GLYMA_02G141800, Glutathione reductase in Glycine max [I1JF43]

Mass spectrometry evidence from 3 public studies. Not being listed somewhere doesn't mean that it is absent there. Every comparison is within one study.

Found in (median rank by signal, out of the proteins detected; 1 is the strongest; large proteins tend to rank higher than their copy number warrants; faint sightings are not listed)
* root | rank 1000 of 5500 (1 study)
* radicle | rank 1400 of 3100 (1 study)
* leaf | rank 2500 of 7200 (1 study)